## Mus musculus Tep1, Telomerase protein component 1 [P97499]

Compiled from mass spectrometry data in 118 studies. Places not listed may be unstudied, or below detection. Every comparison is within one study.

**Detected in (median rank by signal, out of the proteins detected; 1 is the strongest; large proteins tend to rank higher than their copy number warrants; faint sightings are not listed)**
calvarial osteoblasts  no. 430 of 4800 (1 study)
colon epithelial cells  no. 680 of 6800 (3 studies, 520 to 3000)
proximal colon  no. 920 of 5900 (1 study)
ileum  no. 1100 of 6100 (1 study)
distal colon  no. 1100 of 6000 (1 study)
mini-oocytes  no. 1500 of 6000 (1 study)
gonadal white adipose tissue  no. 710 of 1000 (1 study)
colon epithelium (Mus musculus with Citrobacter rodentium)  no. 1900 of 6300 (1 study)
cecum  no. 1600 of 4200 (1 study)
MIN6 cells  no. 2300 of 8300 (1 study)
alveolar macrophages  no. 1700 of 4000 (1 study)
intestinal crypts  no. 1700 of 3800 (2 studies, 1000 to 2300)
colon (Mus musculus with Citrobacter rodentium)  no. 2000 of 4700 (1 study)
cortical GFP-negative cells  no. 1700 of 3200 (1 study)
intestine  no. 2400 of 6200 (2 studies, 1700 to 3100)
MutuDC cells  no. 2500 of 6400 (1 study)
brown adipose tissue  no. 2100 of 4700 (3 studies, 1700 to 4400)
colon  no. 2800 of 7500 (5 studies, 1900 to 3600)
intestinal epithelial cells  no. 2800 of 7300 (1 study)
quadriceps muscle  no. 2100 of 4000 (1 study)
preosteoclasts  no. 2500 of 5600 (1 study)
liver endothelial cells  no. 2200 of 4100 (1 study)
IMG microglial cells  no. 3000 of 7700 (2 studies, 2100 to 4000)
small intestine  no. 2700 of 6000 (2 studies, 2300 to 3100)
bone marrow-derived macrophages  no. 2900 of 6300 (5 studies, 1200 to 3700)
lung fibroblasts  no. 3100 of 7100 (1 study)
immortalized bone marrow-derived macrophages  no. 2700 of 5100 (1 study)
full-grown oocytes  no. 2500 of 4200 (1 study)
Hoxb8-derived macrophages  no. 2800 of 5100 (2 studies, 2700 to 2800)
iKras PDAC cells  no. 2800 of 5100 (1 study)
osteoclasts  no. 2300 of 3400 (1 study)
large intestine  no. 3300 of 7300 (1 study)
spinal cord macrophages  no. 3700 of 8400 (1 study)
fibroblasts  no. 3700 of 7900 (1 study)
gonadal white adipocytes  no. 3700 of 7600 (1 study)
visceral adipose tissue  no. 3900 of 8700 (1 study)
pancreatic islets  no. 3900 of 8500 (2 studies, 2700 to 5100)
subcutaneous adipose tissue  no. 4000 of 8700 (1 study)
podocytes  no. 3700 of 7400 (1 study)
CD8+ T cells  no. 3800 of 7700 (1 study)
Th17 cells  no. 3500 of 6000 (1 study)
liver  no. 3800 of 7200 (16 studies, middle half 2800 to 4300)
γδT17 cells  no. 3600 of 6100 (1 study)
C2C12 cells  no. 4000 of 7200 (1 study)
pericytes  no. 3300 of 5000 (1 study)
pluripotent stem cells  no. 4000 of 7000 (1 study)
macrophages  no. 3600 of 5500 (2 studies)
bone marrow inflammatory monocytes  no. 4000 of 6700 (1 study)
RAW264.7 cells  no. 3900 of 6200 (1 study)
E0771 cells  no. 3800 of 6000 (1 study)
Th2 cells  no. 4200 of 7200 (2 studies, 4000 to 4400)
cytotoxic T cells  no. 3900 of 6000 (3 studies, 3300 to 4200)
heart  no. 3800 of 5700 (2 studies, 3200 to 4500)
embryonic stem cells  no. 4400 of 7200 (3 studies, 3300 to 4600)
embryonic fibroblasts  no. 4400 of 7300 (4 studies, 2600 to 5800)
epididymal white adipose tissue  no. 4300 of 6700 (2 studies, 3400 to 5100)
adipose tissue  no. 4300 of 6500 (1 study)
ML-1 cells  no. 4500 of 7000 (1 study)
lung  no. 4400 of 6600 (6 studies, 3200 to 5200)
kidney  no. 5100 of 8600 (2 studies, 3900 to 6200)
mast cells  no. 4400 of 6600 (1 study)
B cells  no. 4700 of 7500 (1 study)
T cells  no. 4700 of 7400 (1 study)
microglia  no. 4900 of 7400 (1 study)
stomach  no. 4900 of 7100 (1 study)
BV-2 cells  no. 5400 of 8100 (1 study)
brain  no. 6400 of 11000 (1 study)
glomeruli  no. 6400 of 9700 (1 study)

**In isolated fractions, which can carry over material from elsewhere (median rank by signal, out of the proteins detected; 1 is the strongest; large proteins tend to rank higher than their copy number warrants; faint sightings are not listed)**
macrophages, ribosomes  no. 140 of 1400 (1 study)
liver, extracellular vesicles  no. 270 of 1400 (1 study)
MC3T3-E1 cells, matrix vesicles  no. 340 of 1600 (1 study)
heart, membranes  no. 570 of 2700 (1 study)
lung, extracellular vesicles  no. 740 of 2600 (1 study)

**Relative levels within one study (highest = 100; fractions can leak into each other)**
fractions of 4T1 cells: small extracellular vesicles 100, 2800 g pellet 17, large extracellular vesicles 12, motile vesicles 10, down to blebbisomes 6

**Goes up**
CD19+ B cells sorted from lymph nodes of adult C57BL/6 mice; LPS and IL-4 (24 h) vs naive: 17x (n=3)
L3-5 dorsal root ganglia of 12-week-old female mice; spared nerve injury vs sham, 10 days after surgery: 1.5x (n=6)
L3-5 dorsal root ganglia of 4-week-old female mice; spared nerve injury vs sham, 14 days after surgery: 1.5x (n=5)
medium conditioned for 24 h by gonadal white adipose tissue adipocytes from high-fat-diet-fed mice; medium from Atg7 knockout adipocytes vs medium from wild type adipocytes, both on high-fat diet: 1.7x (n=4)
heart tissue of mice; heterozygous Chchd10 mutant knock-in vs wild type: 1.5x (n=4)
immortalized bone-marrow-derived macrophages from mice; Pam3CSK4 (100 ng/mL, 6 h) vs untreated: 2.3x (n=3)
immortalized bone-marrow-derived macrophages from mice; Pam3CSK4 priming then transfected Kdo2-lipid A vs untreated: 2.3x (n=3)
mini-gut organoids grown from mouse Lgr5+ intestinal stem cells in Matrigel; differentiated enterocyte-like state (Wnt inhibition with IWP-2) vs crypt-like state (Wnt stimulation with CHIR99021): 3.6x (n=3)
mini-gut organoids grown in Matrigel from mouse Lgr5+ intestinal stem cells; differentiated (Wnt inhibition, IWP-2) vs crypt-like (Wnt stimulation, CHIR99021): 3.5x (n=3)
livers of adult female mice after 24 h fasting; hepatocyte Tsc1 knockout with RagA GTP vs wild type: 1.5x (n=4)
cytoplasmic fraction of livers from 3-month-old C57BL/6 mice; hepatocyte-specific Atg7 knockout vs control: 5x
cytoplasmic fraction of livers from 3-month-old C57BL/6 mice; hepatocyte Atg7 knockout with p62 S351A vs control: 4.3x
oocyte-like cells (mini-oocytes) induced in culture from mouse embryonic stem cells vs fully grown oocytes collected from ovaries of mice; 4F mini-oocytes (day 21) vs in vivo fully grown oocytes: 3.5x (n=3)
oocyte-like cells (mini-oocytes) induced in culture from mouse embryonic stem cells vs fully grown oocytes collected from ovaries of mice; 8F mini-oocytes (day 21) vs in vivo fully grown oocytes: 3.4x (n=3)
pancreatic islets of female mice; beta-cell Vps41 knockout vs floxed control: 2.5x (n=3)

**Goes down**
adipocyte-derived extracellular vesicles from epididymal white adipose tissue of male C57BL/6J mice, isolated by ultracentrifugation; obese vs lean mice, ultracentrifugation-isolated AdEVs: 2.1x (n=4)
EpCAM+ colonic epithelial cells sorted from distal colon of C57BL/6 mice; wild-type C. rodentium-attached cells (6 dpi) vs uninfected: 1.3x (n=3)
mouse Hepa1-6 hepatoma cells; 6-AN/Cys@ZIF-8 (24 h) vs untreated: 1.8x (n=4)
liver of mice; advanced NASH (fibrotic) vs normal: 1.8x (n=8)
liver of male C57BL/6J mice; cold (5 °C) vs thermoneutral (30 °C), 3 weeks: 1.6x (n=8)
cytoplasmic fraction of livers from 3-month-old C57BL/6 mice; p62 T352A knock-in vs p62 wild type, both with hepatocyte Atg7 knockout: 3.8x
MutuDC dendritic cell line from mouse; CpG vs mock: 1.7x (n=3)

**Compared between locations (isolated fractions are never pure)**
extracellular vesicles from mouse 4T1 breast cancer cells; MoVes vs small EVs: 9x lower (n=3)
Mus musculus; villi vs crypts, both pair-fed: 1.6x higher (n=7)
Mus musculus; liver vs brain: 1.6x higher (n=2)